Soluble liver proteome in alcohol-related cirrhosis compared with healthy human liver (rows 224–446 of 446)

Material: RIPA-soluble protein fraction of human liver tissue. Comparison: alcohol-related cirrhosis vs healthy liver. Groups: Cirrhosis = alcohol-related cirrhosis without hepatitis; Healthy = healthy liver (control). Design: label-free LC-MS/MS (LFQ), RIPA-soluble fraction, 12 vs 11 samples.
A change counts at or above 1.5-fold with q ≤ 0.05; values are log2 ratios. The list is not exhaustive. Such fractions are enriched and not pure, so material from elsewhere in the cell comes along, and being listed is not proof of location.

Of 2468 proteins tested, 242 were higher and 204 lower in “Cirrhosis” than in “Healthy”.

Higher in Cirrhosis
gene_name	log2_ratio	replicates_agreeing	q
SEPTIN8	+1.2	11/12	0.006
NUMA1	+1.2	11/12	0.004
DPYSL2	+1.2	11/12	0.003
SH3BGRL3	+1.2	10/12	0.006
TPM3	+1.2	12/12	0.002
IGHV4-38-2/IGHV4-30-4/IGHV4-61/…	+1.2	11/12	0.04
TLN2	+1.2	12/12	0.0003
LMNA	+1.2	11/12	0.0004
ANXA11	+1.2	12/12	0.0007
GSN	+1.2	10/12	0.02
LPP	+1.2	12/12	0.0003
ZYX	+1.2	10/11	0.02
LMNB2	+1.2	11/12	0.002
AKR1B1	+1.2	12/12	0.002
ARHGAP1	+1.2	12/12	0.001
MYL6	+1.2	12/12	0.002
DYNC1H1	+1.2	11/12	0.004
MYO1C	+1.2	11/12	0.005
SEPTIN7	+1.2	12/12	0.0005
TNS3	+1.2	11/12	0.02
KIF5B	+1.2	12/12	0.002
CSRP1	+1.1	12/12	0.003
MPRIP	+1.1	11/11	0.04
GMDS	+1.1	12/12	0.0004
ANXA5	+1.1	12/12	0.002
TAGLN2	+1.1	11/12	0.007
SEPTIN11	+1.1	11/12	0.003
CALD1	+1.1	11/12	0.01
SDSL	+1.1	10/12	0.03
SORBS1	+1.1	11/12	0.005
HNRNPUL2	+1.1	11/12	0.008
ARPC2	+1.0	12/12	0.0002
YWHAZ	+1.0	11/12	0.004
IFI16	+1.0	10/11	0.04
PHPT1	+1.0	12/12	0.01
UBA2	+1.0	8/8	0.01
IMPA1	+1.0	11/12	0.04
SUN2	+1.0	12/12	0.005
MAPK1	+1.0	11/12	0.003
SET/SETSIP	+1.0	12/12	0.004
AHNAK	+1.0	10/12	0.02
PLEC	+1.0	11/12	0.01
SSB	+1.0	12/12	0.002
FKBP1A	+1.0	12/12	0.004
SH3BGRL	+1.0	11/12	0.009
GLG1	+1.0	12/12	0.005
TMEM43	+0.9	11/12	0.007
SAMHD1	+0.9	11/12	0.005
TLN1	+0.9	12/12	0.001
NUDT9	+0.9	3/3	0.02
SEPTIN2	+0.9	11/12	0.002
HEXB	+0.9	10/11	0.03
GNA11	+0.9	8/8	0.03
LBR	+0.9	6/6	0.02
CORO1A	+0.9	11/12	0.03
LDHB	+0.9	11/12	0.03
TRIM28	+0.9	10/12	0.02
ITGB1	+0.9	12/12	0.002
FUBP1	+0.9	12/12	0.0007
KRT18	+0.9	10/12	0.002
TNS2	+0.9	10/11	0.05
EPB41L2	+0.9	11/12	0.04
ALDOA	+0.9	11/12	0.02
CTSC	+0.9	10/12	0.05
TAPBP	+0.9	10/12	0.04
LCP1	+0.9	11/12	0.01
ICAM1	+0.9	11/12	0.02
UTRN	+0.9	11/12	0.008
ACOT9	+0.8	12/12	0.0007
TES	+0.8	10/11	0.03
MBOAT7	+0.8	7/7	0.03
KRT8	+0.8	10/12	0.007
GGCX	+0.8	9/11	0.04
NNMT	+0.8	11/12	0.04
HSD17B2	+0.8	12/12	0.01
CSTB	+0.8	12/12	0.0002
FAM98B	+0.8	12/12	0.002
HGS	+0.8	11/11	0.003
MYL9	+0.8	12/12	0.005
TMPO	+0.8	10/12	0.04
TXNL1	+0.8	12/12	0.004
GNG12	+0.8	10/12	0.05
ACTC1/ACTA2	+0.8	11/12	0.01
SRI	+0.8	10/12	0.03
ESYT1	+0.8	12/12	0.006
RSU1	+0.7	11/12	0.009
DYNC1I2	+0.7	11/12	0.004
HNRNPH3	+0.7	10/12	0.007
YWHAH	+0.7	11/12	0.02
ABCC3	+0.7	10/11	0.04
PNPLA6	+0.7	11/12	0.04
HLA-A	+0.7	12/12	0.01
HLA-B	+0.7	11/12	0.02
ARPC1B	+0.7	12/12	0.002
CAP1	+0.7	12/12	0.01
GNB1	+0.7	12/12	0.007
PDLIM1	+0.7	12/12	0.002
GNAS	+0.7	11/12	0.008
HMOX2	+0.7	11/11	0.02
GSR	+0.7	12/12	0.002
NARS1	+0.7	11/12	0.02
GOT1	+0.7	11/12	0.004
TJP1	+0.7	11/12	0.02
YWHAQ	+0.7	11/12	0.04
DDAH2	+0.7	10/12	0.04
TWF2	+0.7	9/12	0.04
SEPTIN9	+0.7	12/12	0.009
CYRIB	+0.7	10/12	0.04
GNB4	+0.7	11/12	0.01
HLA-H	+0.7	11/12	0.03
ACTG1/ACTB	+0.7	12/12	0.005
XRCC6	+0.6	12/12	0.01
PITRM1	+0.6	11/11	0.01
XRCC5	+0.6	12/12	0.01
SFPQ	+0.6	11/12	0.006
DDX1	+0.6	12/12	0.002
HM13	+0.6	12/12	0.006
GNAI2	+0.6	12/12	0.004
LIMS2	+0.6	11/12	0.05
MSN	+0.6	11/12	0.04
VARS1	+0.6	12/12	0.002
EML2	+0.6	12/12	0.003
ELAVL1	+0.6	10/12	0.009
DAG1	+0.6	11/12	0.02
ILF3	+0.6	11/12	0.03
DCTN1	+0.6	10/12	0.04
NPTN	+0.6	11/12	0.03
ARHGDIA	+0.6	12/12	0.009

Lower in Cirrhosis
gene	log2_ratio	replicates_agreeing	q
ECH1	-1.0	12/12	0.0001
ACADS	-1.0	11/12	0.02
PHKG2	-1.0	8/8	0.02
ITIH2	-0.9	12/12	0.01
GOT2	-0.9	11/12	0.01
ENO2	-0.9	11/12	0.006
APOB	-0.9	12/12	0.01
SLC25A20	-0.9	11/11	0.005
TM7SF2	-0.9	10/11	0.02
NADK2	-0.9	11/12	0.003
ACAT2	-0.9	11/12	0.01
BHMT	-0.9	11/12	0.02
SUCLG2	-0.9	10/12	0.02
CPPED1	-0.9	12/12	3e-05
CDA	-0.9	11/12	0.003
HIBADH	-0.9	11/12	0.003
NIT2	-0.9	12/12	0.002
DMGDH	-0.9	12/12	0.006
GRHPR	-0.9	10/12	0.01
UGDH	-0.8	12/12	0.006
SAT2	-0.8	10/11	0.05
GPT	-0.8	11/12	0.02
RDH10	-0.8	7/7	0.01
FAHD2A/FAHD2B	-0.8	12/12	0.006
SFXN1	-0.8	11/12	0.02
NIPSNAP1	-0.8	12/12	0.01
CA2	-0.8	12/12	0.007
ALDH3A2	-0.8	11/12	0.05
QDPR	-0.8	11/12	0.002
CAT	-0.8	10/12	0.009
EPHX2	-0.8	12/12	0.02
NAPRT	-0.8	12/12	0.002
AKR1C2	-0.8	11/12	0.01
CBR4	-0.8	9/12	0.04
CRYL1	-0.8	11/12	0.02
IDH2	-0.8	11/12	0.02
DAO	-0.8	10/12	0.04
SCLY	-0.8	12/12	0.004
ACOT1	-0.8	12/12	0.04
APOH	-0.8	11/12	0.04
DERA	-0.8	4/4	0.02
NIPSNAP2	-0.8	11/12	0.03
NUDT5	-0.8	12/12	0.002
XYLB	-0.7	11/12	0.03
C4BPA	-0.7	11/12	0.02
ALDH9A1	-0.7	11/12	0.003
GPHN	-0.7	11/11	0.005
PSME1	-0.7	11/12	0.004
PEBP1	-0.7	11/12	0.004
AKR1C1	-0.7	11/12	0.01
ASGR2	-0.7	7/7	0.04
ALDOB	-0.7	11/12	0.01
PRDX3	-0.7	10/12	0.03
HAGH	-0.7	12/12	0.003
GCHFR	-0.7	11/12	0.007
PDZK1	-0.7	11/12	0.02
RIDA	-0.7	11/12	0.01
SOD1	-0.7	11/12	0.005
ADK	-0.7	12/12	0.005
ALDH8A1	-0.7	12/12	0.02
PRPS1	-0.7	11/12	0.006
AFMID	-0.7	10/12	0.03
ECHDC1	-0.7	11/11	0.04
GLO1	-0.7	10/12	0.03
GALT	-0.7	10/12	0.01
C8A	-0.7	11/12	0.04
GC	-0.7	12/12	0.02
GCLC	-0.7	11/12	0.02
FAH	-0.7	12/12	0.008
HSDL2	-0.7	10/12	0.02
PRPS2	-0.7	11/12	0.01
PGM1	-0.7	12/12	0.009
RGN	-0.7	12/12	0.006
HINT2	-0.7	11/12	0.03
KNG1	-0.7	11/12	0.04
MAOA	-0.7	11/12	0.04
PDHX	-0.6	9/12	0.04
MTCH2	-0.6	10/12	0.05
IDH1	-0.6	12/12	0.004
NUDT6	-0.6	8/9	0.03
C8orf82	-0.6	7/8	0.01
AKR1A1	-0.6	11/12	0.009
PCBD1	-0.6	11/12	0.02
C3	-0.6	11/12	0.04
PLG	-0.6	11/12	0.04
ERP29	-0.6	10/12	0.02
SRPRB	-0.6	11/12	0.01
TIMM8A	-0.6	11/12	0.04
PRDX6	-0.6	11/12	0.02
CPOX	-0.6	10/12	0.05
BLVRB	-0.6	11/12	0.02
ACY1	-0.6	12/12	0.008
ADH5	-0.6	11/12	0.03
ABHD10	-0.6	10/12	0.009
DPYD	-0.6	12/12	0.006